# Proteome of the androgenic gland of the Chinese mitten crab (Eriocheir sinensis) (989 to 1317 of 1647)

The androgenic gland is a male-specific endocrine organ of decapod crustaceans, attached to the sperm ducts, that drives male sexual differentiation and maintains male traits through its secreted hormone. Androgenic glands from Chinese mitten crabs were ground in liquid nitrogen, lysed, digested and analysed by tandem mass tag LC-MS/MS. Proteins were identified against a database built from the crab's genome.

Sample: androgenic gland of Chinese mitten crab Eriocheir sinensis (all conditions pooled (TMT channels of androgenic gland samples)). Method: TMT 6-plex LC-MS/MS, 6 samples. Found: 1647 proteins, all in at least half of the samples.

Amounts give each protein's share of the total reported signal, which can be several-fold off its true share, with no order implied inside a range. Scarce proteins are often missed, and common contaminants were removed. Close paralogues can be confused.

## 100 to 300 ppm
gene_or_accession	protein_id	name	matched_species
Abce1	CCG065735.1	ATP-binding cassette sub-family E member 1	Mus musculus
Abcf1	CCG000174.1	ATP-binding cassette sub-family F member 1	Rattus norvegicus
abhd12	CCG043276.1	Monoacylglycerol lipase ABHD12	Danio rerio
ACADS	CCG040212.1	Short-chain specific acyl-CoA dehydrogenase, mitochondrial	Pongo abelii
AcCoAS	CCG056925.1	Acetyl-coenzyme A synthetase	Drosophila melanogaster
ACO2	CCG067252.2	Aconitate hydratase, mitochondrial	Homo sapiens
act-2	CCG047688.1	Actin-2	Caenorhabditis elegans
actr2	CCG018587.1	Actin-related protein 2	Xenopus tropicalis
AGXT	CCG066077.1	Serinepyruvate aminotransferase, mitochondrial	Felis catus
AHCYL2	CCG080864.1	Adenosylhomocysteinase 3	Homo sapiens
Akap7	CCG077853.1	A-kinase anchor protein 7 isoform gamma	Mus musculus
ALDH3A1	CCG043363.1	Aldehyde dehydrogenase, dimeric NADP-preferring	Homo sapiens
alphaTub84B	CCG036026.1	Tubulin alpha-1 chain	Drosophila melanogaster
amdhd2	CCG048464.1	N-acetylglucosamine-6-phosphate deacetylase	Danio rerio
Amt	CCG058719.1	Aminomethyltransferase, mitochondrial	Mus musculus
Amy35	CCG034826.2	Alpha-amylase 1	Drosophila ananassae
ANK1	New053867.1	Ankyrin-1	Homo sapiens
Aopep	CCG016751.2	Aminopeptidase O	Rattus norvegicus
Ap2b1	CCG057087.1	AP-2 complex subunit beta	Rattus norvegicus
apn-1	CCG044936.2	DNA-(apurinic or apyrimidinic site) lyase	Caenorhabditis elegans
AQR	CCG081177.2	Intron-binding protein aquarius	Homo sapiens
ARL2	CCG041417.1	ADP-ribosylation factor-like protein 2	Homo sapiens
atad3-a	CCG040587.1	ATPase family AAA domain-containing protein 3-A	Xenopus laevis
atl	CCG036114.1	Atlastin	Drosophila melanogaster
atp9b	CCG048463.1	Probable phospholipid-transporting ATPase IIB	Danio rerio
B4GAT1	CCG076198.2	Beta-1,4-glucuronyltransferase 1	Homo sapiens
BUB1	New031647.2	Mitotic checkpoint serine/threonine-protein kinase BUB1	Homo sapiens
CAD	CCG029117.1	CAD protein	Homo sapiens
CAPN5	CCG080730.2	Calpain-5	Homo sapiens
Cbp80	CCG062961.1	Nuclear cap-binding protein subunit 1	Anopheles gambiae
CBS	CCG024724.1	Cystathionine beta-synthase	Oryctolagus cuniculus
ccdc47	CCG054975.1	Coiled-coil domain-containing protein 47	Xenopus laevis
CCG000721.1	CCG000721.1	protein transport protein Sec16A-like isoform X5	
CCG003039.1	CCG003039.1	Heat shock 70 kDa protein cognate 4	Manduca sexta
CCG004400.1	CCG004400.1		
CCG005594.1	CCG005594.1	Cytochrome c	Macrobrachium malcolmsonii
CCG014326.1	CCG014326.1		
CCG019051.1	CCG019051.1	Cuticle protein AM1239	Cancer pagurus
CCG020670.1	CCG020670.1	vascular endothelial growth factor 2	
CCG027213.1	CCG027213.1		
CCG029706.1	CCG029706.1	Diphthamide biosynthesis protein 1	Litopenaeus vannamei
CCG030268.1	CCG030268.1	Gastrula zinc finger protein XlCGF57.1	Xenopus laevis
CCG034227.1	CCG034227.1		
CCG034230.1	CCG034230.1	NADH dehydrogenase	
CCG034467.1	CCG034467.1		
CCG035488.1	CCG035488.1	Succinate dehydrogenase	
CCG039860.3	CCG039860.3	Alpha-1-antitrypsin-like protein CM55-MS	Tamias sibiricus
CCG040965.1	CCG040965.1	Glutathione S-transferase	Blattella germanica
CCG041615.1	CCG041615.1		
CCG041957.1	CCG041957.1	Heat shock 70 kDa protein 1	Oryzias latipes
CCG043838.1	CCG043838.1		
CCG044236.1	CCG044236.1	NADH dehydrogenase	
CCG045039.1	CCG045039.1	putative glutamate synthase	
CCG045513.1	CCG045513.1		
CCG051039.2	CCG051039.2	Ryncolin-4	Cerberus rynchops
CCG055536.2	CCG055536.2		
CCG058096.1	CCG058096.1	Chymotrypsin BI	Litopenaeus vannamei
CCG061171.1	CCG061171.1	UPF0585 protein C16orf13 homolog	Rattus norvegicus
CCG069065.2	CCG069065.2		
CCG076147.1	CCG076147.1	Antho-RFamide neuropeptides	Calliactis parasitica
CCG082713.3	CCG082713.3	tRNA-dihydrouridine(47) synthase	
Cd81	CCG004575.1	CD81 antigen	Mus musculus
Cdc37	CCG077269.1	Hsp90 co-chaperone Cdc37	Drosophila virilis
Celf2	CCG022907.2	CUGBP Elav-like family member 2	Rattus norvegicus
Cetn2	CCG012346.1	Centrin-2	Mus musculus
CG1129	CCG053814.1	Mannose-1-phosphate guanyltransferase beta	Drosophila melanogaster
Cg25C	CCG078320.1	Collagen alpha-1(IV) chain	Drosophila melanogaster
CG4968	CCG022613.2	Ubiquitin thioesterase otubain-like	Drosophila melanogaster
chmp2b	CCG069095.1	Charged multivesicular body protein 2b	Danio rerio
Cnot7	CCG064838.1	CCR4-NOT transcription complex subunit 7	Mus musculus
Col9a1	CCG033162.1	Collagen alpha-1(IX) chain	Mus musculus
Cont	CCG003049.1	Contactin	Drosophila melanogaster
Cops4	CCG078268.1	COP9 signalosome complex subunit 4	Mus musculus
CPD	CCG068931.1	Carboxypeptidase D	Homo sapiens
CPNE8	CCG018639.1	Copine-8	Homo sapiens
Cpt1a	CCG071283.1	Carnitine O-palmitoyltransferase 1, liver isoform	Rattus norvegicus
Crnkl1	CCG046844.1	Crooked neck-like protein 1	Rattus norvegicus
csn1	CCG041522.1	COP9 signalosome complex subunit 1	Xenopus laevis
csnk1a1	CCG027102.2	Casein kinase I isoform alpha	Xenopus laevis
Ctbs	CCG042729.1	Di-N-acetylchitobiase	Rattus norvegicus
ctps1	CCG003832.1	CTP synthase 1	Danio rerio
Cul3	CCG024722.3	Cullin-3	Rattus norvegicus
cwf19l1	CCG077776.1	CWF19-like protein 1	Xenopus laevis
CYP-1	New000763.1	Peptidyl-prolyl cis-trans isomerase	Echinococcus granulosus
CYP2L1	CCG032123.1	Cytochrome P450 2L1	Panulirus argus
CYP3A31	CCG065984.1	Cytochrome P450 3A31	Mesocricetus auratus
dbr1-a	CCG011774.1	Lariat debranching enzyme A	Xenopus laevis
Dctd	CCG001764.1	Deoxycytidylate deaminase	Rattus norvegicus
DCXR	CCG049185.1	L-xylulose reductase	Mesocricetus auratus
dhdh	CCG006584.1	Trans-1,2-dihydrobenzene-1,2-diol dehydrogenase	Danio rerio
dhs-21	CCG043977.1	L-xylulose reductase	Caenorhabditis elegans
Dhx15	CCG052216.1	Pre-mRNA-splicing factor ATP-dependent RNA helicase DHX15	Mus musculus
Dis3	CCG028813.1	Exosome complex exonuclease RRP44	Mus musculus
DNA-ligI	CCG008437.2	DNA ligase 1	Drosophila melanogaster
Dnajc9	CCG023946.1	DnaJ homolog subfamily C member 9	Mus musculus
DNASE2	CCG077670.1	Deoxyribonuclease-2-alpha	Homo sapiens
DNMT	CCG040971.1	DNA (cytosine-5)-methyltransferase PliMCI	Paracentrotus lividus
DRG2	CCG018636.1	Developmentally-regulated GTP-binding protein 2	Homo sapiens
drk	CCG066190.1	Protein E(sev)2B	Drosophila simulans
Dut	CCG071604.1	Deoxyuridine 5-triphosphate nucleotidohydrolase	Rattus norvegicus
eca	CCG020813.1	Transmembrane emp24 domain-containing protein eca	Drosophila grimshawi
Ech1	CCG019964.1	Delta(3,5)-Delta(2,4)-dienoyl-CoA isomerase, mitochondrial	Mus musculus
EFL1	CCG048760.1	Elongation factor-like GTPase 1	Homo sapiens
Eif2b3	CCG023324.1	Translation initiation factor eIF-2B subunit gamma	Rattus norvegicus
Eif3b	CCG040496.2	Eukaryotic translation initiation factor 3 subunit B	Mus musculus
eIF4AIII	CCG036248.1	Eukaryotic initiation factor 4A-III	Drosophila melanogaster
eif4e3-b	CCG054656.1	Eukaryotic translation initiation factor 4E type 3-B	Xenopus laevis
Eif5b	CCG038006.1	Eukaryotic translation initiation factor 5B	Rattus norvegicus
eif6	CCG068110.1	Eukaryotic translation initiation factor 6	Xenopus laevis
EMC7	CCG006670.1	ER membrane protein complex subunit 7	Macaca fascicularis
ERLEC1	CCG075891.2	Endoplasmic reticulum lectin 1	Homo sapiens
esyt2-b	CCG028998.1	Extended synaptotagmin-2-B	Xenopus laevis
EXOC5	CCG059283.2	Exocyst complex component 5	Homo sapiens
Exoc6b	CCG079583.1	Exocyst complex component 6B	Mus musculus
Exoc7	CCG002624.1	Exocyst complex component 7	Rattus norvegicus
faf2-b	CCG080358.1	FAS-associated factor 2-B	Xenopus laevis
Fam98a	CCG013461.1	Protein FAM98A	Mus musculus
FANCD2	New054785.1	Fanconi anemia group D2 protein	Homo sapiens
FEM1B	CCG008552.1	Protein fem-1 homolog B	Gallus gallus
fliI	CCG030343.1	Protein flightless-1	Drosophila melanogaster
FRRS1	CCG043733.2	Ferric-chelate reductase 1	Mus musculus
futsch	CCG074947.1	Microtubule-associated protein futsch	Drosophila melanogaster
Galns	CCG026368.2	N-acetylgalactosamine-6-sulfatase	Mus musculus
Gba	New067711.1	Glucosylceramidase	Mus musculus
GBA	CCG071808.4	Glucosylceramidase	Homo sapiens
Gl	New061156.1	Dynactin subunit 1	Drosophila melanogaster
glrx3	CCG026197.1	Glutaredoxin-3	Xenopus tropicalis
Gnpda1	CCG050338.1	Glucosamine-6-phosphate isomerase	Drosophila pseudoobscura
Golga2	New038392.1	Golgin subfamily A member 2	Mus musculus
Golga5	CCG015768.1	Golgin subfamily A member 5	Mus musculus
Gpc4	CCG020047.1	Glypican-4	Mus musculus
GPSM2	CCG009275.1	G-protein-signaling modulator 2	Homo sapiens
GRHPR	CCG036863.1	Glyoxylate reductase/hydroxypyruvate reductase	Homo sapiens
gsp-2	CCG006858.1	Serine/threonine-protein phosphatase PP1-beta	Caenorhabditis elegans
gss	CCG030184.2	Glutathione synthetase	Xenopus laevis
GstD7	CCG053763.1	Glutathione S-transferase D7	Drosophila melanogaster
HEATR3	CCG028937.1	HEAT repeat-containing protein 3	Homo sapiens
Hebp1	CCG010050.1	Heme-binding protein 1	Mus musculus
Hem	CCG031856.1	Membrane-associated protein Hem	Drosophila melanogaster
HIP1R	CCG058172.2	Huntingtin-interacting protein 1-related protein	Homo sapiens
HMBS	CCG027701.1	Porphobilinogen deaminase	Homo sapiens
Homer2	CCG025859.1	Homer protein homolog 2	Rattus norvegicus
Hsd17b13	CCG069132.1	17-beta-hydroxysteroid dehydrogenase 13	Mus musculus
IDI1	CCG070627.1	Isopentenyl-diphosphate Delta-isomerase 1	Mesocricetus auratus
igdb-2	CCG005751.1	Ig-like and fibronectin type-III domain-containing protein 2	Caenorhabditis elegans
ISY1	CCG065215.1	Pre-mRNA-splicing factor ISY1 homolog	Homo sapiens
ITPA	CCG025190.1	Inosine triphosphate pyrophosphatase	Gallus gallus
Kdm5a	CCG069545.3	Lysine-specific demethylase 5A	Mus musculus
KDSR	CCG054695.1	3-ketodihydrosphingosine reductase	Homo sapiens
Kif21b	CCG010535.1	Kinesin-like protein KIF21B	Mus musculus
Klc	CCG037963.1	Kinesin light chain	Drosophila melanogaster
KLKB1	CCG041920.1	Plasma kallikrein	Homo sapiens
KTN1	New076432.1	Kinectin	Gallus gallus
lig	CCG002644.2	Protein lingerer	Aedes aegypti
Lig3	CCG059298.1	DNA ligase 3	Mus musculus
LIMS1	CCG035092.1	LIM and senescent cell antigen-like-containing domain protein 1	Homo sapiens
Lipk	CCG083020.1	Lipase member K	Mus musculus
LONP1	CCG019698.1	Lon protease homolog, mitochondrial	Homo sapiens
LRP8	CCG062322.2	Low-density lipoprotein receptor-related protein 8	Gallus gallus
Man2a1	CCG010088.1	Alpha-mannosidase 2	Rattus norvegicus
MAPk-Ak2	CCG022476.1	MAP kinase-activated protein kinase 2	Drosophila melanogaster
Mark3	CCG060491.1	MAP/microtubule affinity-regulating kinase 3	Rattus norvegicus
masA	CCG022690.2	Malate synthase	Dictyostelium discoideum
MBD4	CCG021896.1	Methyl-CpG-binding domain protein 4	Homo sapiens
mboat7	CCG032382.1	Lysophospholipid acyltransferase 7	Danio rerio
mcm5	CCG051111.2	DNA replication licensing factor mcm5	Xenopus tropicalis
mcts1	CCG038426.1	Malignant T-cell-amplified sequence 1	Danio rerio
MDP1	CCG051741.1	Magnesium-dependent phosphatase 1	Homo sapiens
mew	CCG043786.2	Integrin alpha-PS1	Drosophila melanogaster
Mi-2	CCG009232.1	Chromodomain-helicase-DNA-binding protein Mi-2 homolog	Drosophila melanogaster
mlec-a	CCG051768.1	Malectin-A	Xenopus laevis
Mlp84B	CCG044072.1	Muscle LIM protein Mlp84B	Drosophila melanogaster
MRPS22	CCG046248.1	28S ribosomal protein S22, mitochondrial	Homo sapiens
Mta1	CCG075584.1	Metastasis-associated protein MTA1	Mus musculus
MTMR2	CCG067034.3	Myotubularin-related protein 2	Gallus gallus
Muc4	New085179.1	Mucin-4	Mus musculus
Narfl	CCG073961.1	Cytosolic Fe-S cluster assembly factor NARFL	Rattus norvegicus
ncl1	CCG017025.1	Nicalin-1	Danio rerio
Nedd8	CCG069072.2		Drosophila melanogaster
nep-11	CCG018542.1	Neprilysin-1	Trittame loki
Neurochondrin	CCG064361.2	Neurochondrin homolog	Drosophila melanogaster
New026098.1	New026098.1	extensin-like	
New028564.1	New028564.1		
New046174.1	New046174.1		
New047424.1	New047424.1	Venom carboxylesterase-6	Apis mellifera
New047659.1	New047659.1		
New056884.1	New056884.1		
New057271.1	New057271.1		
New062389.1	New062389.1	extended synaptotagmin-2 isoform X3	
New073383.1	New073383.1		
New085155.1	New085155.1		
nfxl1	CCG023162.1	NF-X1-type zinc finger protein NFXL1	Xenopus laevis
ninaB	CCG025615.2	Carotenoid isomerooxygenase	Galleria mellonella
no66	CCG077453.1	Bifunctional lysine-specific demethylase and histidyl-hydroxylase NO66	Danio rerio
NOLC1	New056237.2	Nucleolar and coiled-body phosphoprotein 1	Homo sapiens
Nomo1	CCG042263.1	Nodal modulator 1	Mus musculus
Nop56	CCG058882.1	Nucleolar protein 56	Mus musculus
Nr2c2	CCG052983.1	Nuclear receptor subfamily 2 group C member 2	Rattus norvegicus
Nrdc	CCG052271.1	Nardilysin	Mus musculus
nudt18	CCG046927.1	8-oxo-dGDP phosphatase NUDT18	Danio rerio
nup85	CCG004378.1	Nuclear pore complex protein Nup85	Danio rerio
ola1	CCG012501.1	Obg-like ATPase 1	Xenopus laevis
OSBPL11	CCG021246.2	Oxysterol-binding protein-related protein 11	Homo sapiens
P4HA1	CCG009495.1	Prolyl 4-hydroxylase subunit alpha-1	Gallus gallus
Pacs1	CCG069315.1	Phosphofurin acidic cluster sorting protein 1	Rattus norvegicus
pain	CCG079401.1	Transient receptor potential cation channel protein painless	Drosophila melanogaster
Paqr4	CCG024613.1	Progestin and adipoQ receptor family member 4	Mus musculus
Pard6g	CCG041969.1	Partitioning defective 6 homolog gamma	Mus musculus
PARN	New072096.1	Poly(A)-specific ribonuclease PARN	Pongo abelii
PCMTD2	CCG044663.1	Protein-L-isoaspartate O-methyltransferase domain-containing protein 2	Pongo abelii
Pde6d	CCG062174.1	Retinal rod rhodopsin-sensitive cGMP 3,5-cyclic phosphodiesterase subunit delta	Mus musculus
pds5b-a	CCG062700.1	Sister chromatid cohesion protein PDS5 homolog B-A	Xenopus laevis
pfdn1	CCG070624.2	Prefoldin subunit 1	Tetraodon nigroviridis
Pfdn6	CCG026603.1	Prefoldin subunit 6	Mus musculus
Pfk	CCG070630.1	ATP-dependent 6-phosphofructokinase	Drosophila melanogaster
Phb2	CCG034977.2	Prohibitin-2	Rattus norvegicus
Phyh	CCG006272.1	Phytanoyl-CoA dioxygenase, peroxisomal	Rattus norvegicus
PIP4K2A	CCG072515.1	Phosphatidylinositol 5-phosphate 4-kinase type-2 alpha	Gallus gallus
Pitpna	CCG011512.1	Phosphatidylinositol transfer protein alpha isoform	Mus musculus
Pitpnb	CCG011513.2	Phosphatidylinositol transfer protein beta isoform	Rattus norvegicus
plbB	CCG013157.1	Phospholipase B-like protein B	Dictyostelium discoideum
PNN	New073153.1	Pinin	Canis lupus
Pole3	CCG018373.1	DNA polymerase epsilon subunit 3	Rattus norvegicus
polr2g	CCG025197.1	DNA-directed RNA polymerase II subunit RPB7	Danio rerio
PPCS	CCG041931.1	Phosphopantothenatecysteine ligase	Homo sapiens
PPIL3	CCG078412.1	Peptidyl-prolyl cis-trans isomerase-like 3	Gallus gallus
ppm-2	CCG037990.1	Probable protein phosphatase 2C T23F11.1	Caenorhabditis elegans
PPP2R4	CCG063676.1	Serine/threonine-protein phosphatase 2A activator	Oryctolagus cuniculus
Ppp2r5a	CCG050770.1	Serine/threonine-protein phosphatase 2A 56 kDa regulatory subunit alpha isoform	Mus musculus
PPP4R1	CCG050490.2	Serine/threonine-protein phosphatase 4 regulatory subunit 1	Homo sapiens
PREP	CCG040208.1	Prolyl endopeptidase	Homo sapiens
Prkag2	CCG060452.1	5-AMP-activated protein kinase subunit gamma-2	Mus musculus
PRKC2	CCG077275.2	Calcium-independent protein kinase C	Aplysia californica
PRPF18	CCG074719.1	Pre-mRNA-splicing factor 18	Pongo abelii
PRPF19	CCG044730.1	Pre-mRNA-processing factor 19	Homo sapiens
Prpf31	CCG081612.1	U4/U6 small nuclear ribonucleoprotein Prp31	Mus musculus
PSMD3	CCG056273.1	26S proteasome non-ATPase regulatory subunit 3	Homo sapiens
PSMD9	CCG010020.1	26S proteasome non-ATPase regulatory subunit 9	Homo sapiens
psmg2	CCG050240.1	Proteasome assembly chaperone 2	Xenopus tropicalis
PTBP1	CCG053922.1	Polypyrimidine tract-binding protein 1	Homo sapiens
PTBP3	CCG053921.1	Polypyrimidine tract-binding protein 3	Homo sapiens
PUS10	CCG055087.1	Putative tRNA pseudouridine synthase Pus10	Homo sapiens
RAB8A	CCG006138.1	Ras-related protein Rab-8A	Macaca fascicularis
RABGGTB	CCG009202.3	Geranylgeranyl transferase type-2 subunit beta	Homo sapiens
RAD50	New033433.1	DNA repair protein RAD50	Homo sapiens
Rala	CCG057137.1	Ras-related protein Ral-a	Drosophila melanogaster
RALGPS1	CCG006735.1	Ras-specific guanine nucleotide-releasing factor RalGPS1	Gallus gallus
RANBP3	New001414.1	Ran-binding protein 3	Pongo abelii
RBM39	CCG061146.1	RNA-binding protein 39	Pongo abelii
Retsat	CCG006531.1	All-trans-retinol 13,14-reductase	Mus musculus
Rexo1	CCG027865.1	RNA exonuclease 1 homolog	Mus musculus
RFC1	CCG026885.1	Replication factor C subunit 1	Homo sapiens
rpl-11.2	CCG036885.1	60S ribosomal protein L11-2	Caenorhabditis elegans
rpl-37a	CCG069676.1	60S ribosomal protein L37a	Ostertagia ostertagi
RpL24	CCG073802.1	60S ribosomal protein L24	Drosophila melanogaster
rpl27	CCG052966.1	60S ribosomal protein L27	Danio rerio
rpp-2	CCG027871.1	60S acidic ribosomal protein P2	Brugia malayi
RpS15Aa	CCG079740.1	40S ribosomal protein S15a	Drosophila yakuba
Rps17	CCG061400.1	40S ribosomal protein S17	Mus musculus
RpS18	CCG050560.1	40S ribosomal protein S18	Spodoptera frugiperda
rps25	CCG071167.1	40S ribosomal protein S25	Dictyostelium discoideum
RPS27	CCG081205.1	40S ribosomal protein S27	Homarus americanus
rps28	CCG012134.1	40S ribosomal protein S28	Ictalurus punctatus
Rps7	CCG060450.1	40S ribosomal protein S7	Rattus norvegicus
Rraga	CCG064233.1	Ras-related GTP-binding protein A	Rattus norvegicus
RUFY2	CCG030486.5	RUN and FYVE domain-containing protein 2	Pongo abelii
sau	CCG039864.1	Golgi phosphoprotein 3 homolog sauron	Drosophila melanogaster
Sbds	CCG030020.1	Ribosome maturation protein SBDS	Mus musculus
scaffold_103071_unigene_1	scaffold_103071_unigene_1	Carboxy-terminal kinesin 2	Xenopus laevis
scaffold_63140_unigene_1	scaffold_63140_unigene_1	Superoxide dismutase	
Scarb2	CCG027033.2	Lysosome membrane protein 2	Mus musculus
Scly	CCG033917.1	Selenocysteine lyase	Mus musculus
SEC22B	CCG015415.1	Vesicle-trafficking protein SEC22b	Gallus gallus
Sec5	CCG066231.1	Exocyst complex component 2	Drosophila melanogaster
Sec63	CCG009248.1	Translocation protein SEC63 homolog	Mus musculus
Sept2	CCG009313.1	Septin-2	Rattus norvegicus
shep	CCG038301.1	Protein alan shepard	Drosophila grimshawi
SHPK	CCG080795.1	Sedoheptulokinase	Homo sapiens
SI	CCG027698.1	Sucrase-isomaltase, intestinal	Homo sapiens
slc12a9	CCG045719.2	Solute carrier family 12 member 9	Xenopus laevis
Slc25a20	CCG050299.1	Mitochondrial carnitine/acylcarnitine carrier protein	Mus musculus
Slc8a3	New064536.1	Sodium/calcium exchanger 3	Mus musculus
SLC9A6	CCG030342.1	Sodium/hydrogen exchanger 6	Homo sapiens
smc2	New013331.2	Structural maintenance of chromosomes protein 2	Xenopus laevis
snrpa	CCG059346.1	U1 small nuclear ribonucleoprotein A	Xenopus laevis
Snrpg	CCG030239.1	Small nuclear ribonucleoprotein G	Mus musculus
SRPK3	CCG060112.5	SRSF protein kinase 3	Homo sapiens
srr	CCG034363.1	Probable serine racemase	Dictyostelium discoideum
Srsf7	CCG048801.1	Serine/arginine-rich splicing factor 7	Mus musculus
Sssca1	CCG020108.1	Sjoegren syndrome/scleroderma autoantigen 1 homolog	Mus musculus
tarbp2	CCG025659.1	RISC-loading complex subunit tarbp2	Tetraodon nigroviridis
Tbc1d13	CCG066073.2	TBC1 domain family member 13	Mus musculus
Tbc1d20	CCG010231.1	TBC1 domain family member 20	Mus musculus
tbpl1	CCG074039.1	TATA box-binding protein-like protein 1	Xenopus tropicalis
Tcerg1	CCG073766.1	Transcription elongation regulator 1	Mus musculus
TCF25	CCG062219.1	Transcription factor 25	Homo sapiens
TfIIS	CCG063429.1	Transcription elongation factor S-II	Drosophila melanogaster
Thoc5	CCG054364.2	THO complex subunit 5 homolog	Rattus norvegicus
TIMELESS	CCG071981.2	Protein timeless homolog	Homo sapiens
timm8a	New013233.1	Mitochondrial import inner membrane translocase subunit Tim8 A	Danio rerio
tmx3	CCG077981.1	Protein disulfide-isomerase TMX3	Xenopus laevis
Tpp2	CCG070282.1	Tripeptidyl-peptidase 2	Rattus norvegicus
tpx2-b	CCG012680.1	Targeting protein for Xklp2-B	Xenopus laevis
TREH	CCG071644.1	Trehalase	Oryctolagus cuniculus
TRMT61A	CCG059334.1	tRNA (adenine(58)-N(1))-methyltransferase catalytic subunit TRMT61A	Homo sapiens
ttc37	CCG081611.1	Tetratricopeptide repeat protein 37	Xenopus laevis
ttll7	CCG010110.1	Tubulin polyglutamylase TTLL7	Xenopus tropicalis
Txndc17	CCG073304.1	Thioredoxin domain-containing protein 17	Mus musculus
Tyms	CCG000254.1	Thymidylate synthase	Mus musculus
Ube2g1	New061698.1	Ubiquitin-conjugating enzyme E2 G1	Rattus norvegicus
ube2ib	CCG045923.1	SUMO-conjugating enzyme UBC9-B	Danio rerio
Ube2q1	CCG068385.1	Ubiquitin-conjugating enzyme E2 Q1	Mus musculus
UBE4B	CCG000250.1	Ubiquitin conjugation factor E4 B	Homo sapiens
UBFD1	CCG036549.1	Ubiquitin domain-containing protein UBFD1	Homo sapiens
UFD1L	CCG050604.1	Ubiquitin fusion degradation protein 1 homolog	Homo sapiens
Usmg5	New013460.1	Up-regulated during skeletal muscle growth protein 5	Rattus norvegicus
Usp25	CCG029171.2	Ubiquitin carboxyl-terminal hydrolase 25	Mus musculus
USP7	CCG075574.1	Ubiquitin carboxyl-terminal hydrolase 7	Gallus gallus
UXT	CCG043950.1	Protein UXT	Homo sapiens
vcp	New053076.3	Transitional endoplasmic reticulum ATPase	Xenopus tropicalis
Vps36	CCG064600.1	Vacuolar protein-sorting-associated protein 36	Rattus norvegicus
Vrk1	CCG024953.1	Serine/threonine-protein kinase VRK1	Mus musculus
wdr61	CCG049271.1	WD repeat-containing protein 61	Danio rerio
wdr70	CCG041926.1	WD repeat-containing protein 70	Xenopus tropicalis
XPNPEP1	CCG047918.3	Xaa-Pro aminopeptidase 1	Homo sapiens
Zcchc24	CCG054991.1	Zinc finger CCHC domain-containing protein 24	Mus musculus
ZFYVE1	CCG069070.1	Zinc finger FYVE domain-containing protein 1	Homo sapiens
Znf598	CCG010290.1	Zinc finger protein 598	Mus musculus
Zw	CCG031869.1	Glucose-6-phosphate 1-dehydrogenase	Drosophila melanogaster